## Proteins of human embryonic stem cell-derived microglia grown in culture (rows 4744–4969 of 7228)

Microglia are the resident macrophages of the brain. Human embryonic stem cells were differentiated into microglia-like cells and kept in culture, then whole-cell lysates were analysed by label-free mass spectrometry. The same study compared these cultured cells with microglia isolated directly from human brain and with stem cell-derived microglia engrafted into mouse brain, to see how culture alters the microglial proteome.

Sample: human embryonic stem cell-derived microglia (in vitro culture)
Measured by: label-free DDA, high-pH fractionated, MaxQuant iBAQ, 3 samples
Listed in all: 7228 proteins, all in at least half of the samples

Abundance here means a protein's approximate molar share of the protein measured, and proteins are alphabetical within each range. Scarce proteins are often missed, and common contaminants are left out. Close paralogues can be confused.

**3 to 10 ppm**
gene_name,name
AATF,Protein AATF
ABCA1,Phospholipid-transporting ATPase ABCA1
ABCC4,ATP-binding cassette sub-family C member 4
ABCD4,Lysosomal cobalamin transporter ABCD4
ABCG1,ATP-binding cassette sub-family G member 1
ADAMDEC1,ADAM DEC1
AFG1L,AFG1-like ATPase
AFG2A,ATPase family gene 2 protein homolog A
AFTPH,Aftiphilin
AKAP1,"A-kinase anchor protein 1, mitochondrial"
AKAP8L,A-kinase anchor protein 8-like
AP4M1,AP-4 complex subunit mu-1
APOBEC3G,DNA dC->dU-editing enzyme APOBEC-3G
ARAP3,"Arf-GAP with Rho-GAP domain, ANK repeat and PH domain-containing protein 3"
ARHGAP26,Rho GTPase-activating protein 26
ARHGAP31,Rho GTPase-activating protein 31
ARHGEF10L,Rho guanine nucleotide exchange factor 10-like protein
ARHGEF18,Rho guanine nucleotide exchange factor 18
ARL5A,ADP-ribosylation factor-like protein 5A
ATP9B,Probable phospholipid-transporting ATPase IIB
ATXN2,Ataxin-2
AVEN,Cell death regulator Aven
AXL,Tyrosine-protein kinase receptor UFO
BRD4,Bromodomain-containing protein 4
BYSL,Bystin
C1GALT1,Glycoprotein-N-acetylgalactosamine 3-beta-galactosyltransferase 1
C5orf22,UPF0489 protein C5orf22
C9orf78,Splicing factor C9orf78
CCDC137,Coiled-coil domain-containing protein 137
CCM2,Cerebral cavernous malformations 2 protein
CDK17,Cyclin-dependent kinase 17
CGGBP1,CGG triplet repeat-binding protein 1
CLC,Galectin-10
CMTR1,Cap-specific mRNA (nucleoside-2'-O-)-methyltransferase 1
COLEC12,Collectin-12
COQ10B,"Coenzyme Q-binding protein COQ10 homolog B, mitochondrial"
COQ3,"Ubiquinone biosynthesis O-methyltransferase, mitochondrial"
CPSF4,Cleavage and polyadenylation specificity factor subunit 4
CRIPT,Cysteine-rich PDZ-binding protein
CTDSP1,Carboxy-terminal domain RNA polymerase II polypeptide A small phosphatase 1
CWC27,Spliceosome-associated protein CWC27 homolog
CYHR1,Cysteine and histidine-rich protein 1
DCUN1D5,DCN1-like protein 5
DDA1,DET1- and DDB1-associated protein 1
DDX20,Probable ATP-dependent RNA helicase DDX20
DHRS11,Dehydrogenase/reductase SDR family member 11
DLG1,Disks large homolog 1
DMAC2L,"ATP synthase subunit s, mitochondrial"
DMXL1,DmX-like protein 1
DNAAF5,Dynein axonemal assembly factor 5
DNAJC21,DnaJ homolog subfamily C member 21
DNAJC25,DnaJ homolog subfamily C member 25
DPAGT1,UDP-N-acetylglucosamine--dolichyl-phosphate N-acetylglucosaminephosphotransferase
DPY19L1,Protein C-mannosyl-transferase DPY19L1
DSP,Desmoplakin
EIF1B,Eukaryotic translation initiation factor 1b
EIF5A2,Eukaryotic translation initiation factor 5A-2
ELF1,ETS-related transcription factor Elf-1
EPG5,Ectopic P granules protein 5 homolog
ERCC2,General transcription and DNA repair factor IIH helicase subunit XPD
EXOG,"Nuclease EXOG, mitochondrial"
FAM32A,Protein FAM32A
FBXO3,F-box only protein 3
FLCN,Folliculin
FNBP1L,Formin-binding protein 1-like
GGCX,Vitamin K-dependent gamma-carboxylase
GIPC2,PDZ domain-containing protein GIPC2
GMDS,"GDP-mannose 4,6 dehydratase"
GNA12,Guanine nucleotide-binding protein subunit alpha-12
GNA15,Guanine nucleotide-binding protein subunit alpha-15
GNL2,Nucleolar GTP-binding protein 2
GOLGA7,Golgin subfamily A member 7
GOSR2,Golgi SNAP receptor complex member 2
GPALPP1,GPALPP motifs-containing protein 1
GPKOW,G-patch domain and KOW motifs-containing protein
GPR107,Protein GPR107
GTF2H4,General transcription factor IIH subunit 4
HAGHL,Hydroxyacylglutathione hydrolase-like protein
HEATR5B,HEAT repeat-containing protein 5B
HPS5,BLOC-2 complex member HPS5
HSCB,Iron-sulfur cluster co-chaperone protein HscB
HSF1,Heat shock factor protein 1
ICOSLG,ICOS ligand
IL1RAP,Interleukin-1 receptor accessory protein
INTS14,Integrator complex subunit 14
INTS9,Integrator complex subunit 9
IPMK,Inositol polyphosphate multikinase
IRAK1,Interleukin-1 receptor-associated kinase 1
IRAK4,Interleukin-1 receptor-associated kinase 4
JAK1,Tyrosine-protein kinase JAK1
KCMF1,E3 ubiquitin-protein ligase KCMF1
KEAP1,Kelch-like ECH-associated protein 1
KMO,Kynurenine 3-monooxygenase
LAMC1,Laminin subunit gamma-1
LIG4,DNA ligase 4
LTV1,Protein LTV1 homolog
LYSET,Lysosomal enzyme trafficking factor
MAD1L1,Mitotic spindle assembly checkpoint protein MAD1
MAP3K7,Mitogen-activated protein kinase kinase kinase 7
MCAT,"Malonyl-CoA-acyl carrier protein transacylase, mitochondrial"
MED15,Mediator of RNA polymerase II transcription subunit 15
MFSD8,Major facilitator superfamily domain-containing protein 8
MIEF1,Mitochondrial dynamics protein MIEF1
MILR1,Allergin-1
MLF2,Myeloid leukemia factor 2
MME,Neprilysin
MMTAG2,Multiple myeloma tumor-associated protein 2
MORC3,MORC family CW-type zinc finger protein 3
MTRES1,Mitochondrial transcription rescue factor 1
MYL6B,Myosin light chain 6B
NAA30,N-alpha-acetyltransferase 30
NAAA,N-acylethanolamine-hydrolyzing acid amidase
NACC1,Nucleus accumbens-associated protein 1
NAT14,Probable N-acetyltransferase 14
NCOA7,Nuclear receptor coactivator 7
NDC1,Nucleoporin NDC1
NDUFAF5,"Arginine-hydroxylase NDUFAF5, mitochondrial"
NEFM,Neurofilament medium polypeptide
NEMP1,Nuclear envelope integral membrane protein 1
NF2,Merlin
NGDN,Neuroguidin
NOL10,Nucleolar protein 10
NOP14,Nucleolar protein 14
NR2C2AP,Nuclear receptor 2C2-associated protein
NRM,Nurim
NSMAF,Protein FAN
NSMCE2,E3 SUMO-protein ligase NSE2
NUMBL,Numb-like protein
OSBPL2,Oxysterol-binding protein-related protein 2
OSGEPL1,"tRNA N6-adenosine threonylcarbamoyltransferase, mitochondrial"
OTUD4,OTU domain-containing protein 4
PARL,"Presenilin-associated rhomboid-like protein, mitochondrial"
PARP10,Protein mono-ADP-ribosyltransferase PARP10
PARVA,Alpha-parvin
PI4K2B,Phosphatidylinositol 4-kinase type 2-beta
PIGR,Polymeric immunoglobulin receptor
PIP5K1A,Phosphatidylinositol 4-phosphate 5-kinase type-1 alpha
POGLUT1,Protein O-glucosyltransferase 1
POLD2,DNA polymerase delta subunit 2
POLR2M,DNA-directed RNA polymerase II subunit GRINL1A
PRAF2,PRA1 family protein 2
PRPF39,Pre-mRNA-processing factor 39
PRRC2A,Protein PRRC2A
PTPN2,Tyrosine-protein phosphatase non-receptor type 2
PTRHD1,Putative peptidyl-tRNA hydrolase PTRHD1
RALGAPA2,Ral GTPase-activating protein subunit alpha-2
RASAL1,RasGAP-activating-like protein 1
RBM27,RNA-binding protein 27
RBM7,RNA-binding protein 7
RCL1,RNA 3'-terminal phosphate cyclase-like protein
RGL2,Ral guanine nucleotide dissociation stimulator-like 2
RHOQ,Rho-related GTP-binding protein RhoQ
RILP,Rab-interacting lysosomal protein
RILPL2,RILP-like protein 2
RIN3,Ras and Rab interactor 3
RND3,Rho-related GTP-binding protein RhoE
RPS6KA4,Ribosomal protein S6 kinase alpha-4
RPTOR,Regulatory-associated protein of mTOR
RRM2,Ribonucleoside-diphosphate reductase subunit M2
SAP30,Histone deacetylase complex subunit SAP30
SAYSD1,SAYSvFN domain-containing protein 1
SCAF11,Protein SCAF11
SFXN2,Sideroflexin-2
SHKBP1,SH3KBP1-binding protein 1
SIGLEC5,Sialic acid-binding Ig-like lectin 5
SIGLEC7,Sialic acid-binding Ig-like lectin 7
SLC23A2,Solute carrier family 23 member 2
SLC27A2,Long-chain fatty acid transport protein 2
SLC35A2,UDP-galactose translocator
SLC46A3,Lysosomal proton-coupled steroid conjugate and bile acid symporter SLC46A3
SMARCD1,SWI/SNF-related matrix-associated actin-dependent regulator of chromatin subfamily D member 1
SMPD4,Sphingomyelin phosphodiesterase 4
STAG2,Cohesin subunit SA-2
STK32C,Serine/threonine-protein kinase 32C
STRADA,STE20-related kinase adapter protein alpha
SULT1C2,Sulfotransferase 1C2
SURF1,Surfeit locus protein 1
SYF2,Pre-mRNA-splicing factor SYF2
TAMM41,"Phosphatidate cytidylyltransferase, mitochondrial"
TBC1D1,TBC1 domain family member 1
TBC1D24,TBC1 domain family member 24
TCEAL1,Transcription elongation factor A protein-like 1
TCP11L1,T-complex protein 11-like protein 1
TFIP11,Tuftelin-interacting protein 11
THNSL1,Threonine synthase-like 1
TJP1,Tight junction protein 1
TLE3,Transducin-like enhancer protein 3
TLR1,Toll-like receptor 1
TMC6,Transmembrane channel-like protein 6
TMEM120A,Transmembrane protein 120A
TMEM176B,Transmembrane protein 176B
TMEM223,Transmembrane protein 223
TNPO2,Transportin-2
TOR3A,Torsin-3A
TPD52L1,Tumor protein D53
TRMT1,tRNA (guanine(26)-N(2))-dimethyltransferase
TRMT6,tRNA (adenine(58)-N(1))-methyltransferase non-catalytic subunit TRM6
TRMT61A,tRNA (adenine(58)-N(1))-methyltransferase catalytic subunit TRMT61A
TRMU,Mitochondrial tRNA-specific 2-thiouridylase 1
TRUB2,"Pseudouridylate synthase TRUB2, mitochondrial"
TSC2,Tuberin
TSKU,Tsukushi
TTF2,Transcription termination factor 2
TUBB2B,Tubulin beta-2B chain
TYK2,Non-receptor tyrosine-protein kinase TYK2
UBAC2,Ubiquitin-associated domain-containing protein 2
UBR7,Putative E3 ubiquitin-protein ligase UBR7
USF1,Upstream stimulatory factor 1
USP12,Ubiquitin carboxyl-terminal hydrolase 12
USP19,Ubiquitin carboxyl-terminal hydrolase 19
UXT,Protein UXT
WAPL,Wings apart-like protein homolog
WARS2,"Tryptophan--tRNA ligase, mitochondrial"
WASHC2A,WASH complex subunit 2A
WDR75,WD repeat-containing protein 75
WRAP53,Telomerase Cajal body protein 1
XPO5,Exportin-5
XYLB,Xylulose kinase
ZC3H11A,Zinc finger CCCH domain-containing protein 11A
ZC3HC1,Zinc finger C3HC-type protein 1
ZCCHC3,Zinc finger CCHC domain-containing protein 3
ZDHHC20,Palmitoyltransferase ZDHHC20
ZFAND5,AN1-type zinc finger protein 5
ZMAT2,Zinc finger matrin-type protein 2
ZNF346,Zinc finger protein 346
ZNF593,Zinc finger protein 593